## RGD1311345 (Queuosine salvage protein), Rattus norvegicus

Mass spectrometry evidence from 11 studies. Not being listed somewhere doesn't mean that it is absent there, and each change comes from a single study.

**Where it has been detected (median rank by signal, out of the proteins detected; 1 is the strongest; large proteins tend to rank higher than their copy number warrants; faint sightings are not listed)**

• heart primordium  no. 2200 of 7200 (1 study)
• primitive heart tube  no. 2400 of 7100 (1 study)
• right ventricle  no. 2200 of 5300 (1 study)
• left atrium  no. 2400 of 5600 (1 study)
• right atrium  no. 2500 of 5700 (1 study)
• left ventricle  no. 2600 of 5400 (1 study)
• Sertoli cells  no. 2400 of 4400 (1 study)
• PC12 cells  no. 2200 of 3600 (1 study)
• heart left ventricle  no. 2200 of 3400 (1 study)
• heart  no. 3300 of 6700 (1 study)
• neurointermediate lobe of pituitary  no. 3600 of 7400 (2 studies, 3300 to 3900)
• spermatocytes  no. 2800 of 4300 (1 study)
• thymus  no. 2700 of 3800 (1 study)
• cardiomyocytes  no. 3800 of 5500 (1 study)

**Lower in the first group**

• colonic epithelial cells isolated from male Wistar Munich rats | bile acid diet (1% w/w, 10 days) vs control diet | 1.3-fold (n=5)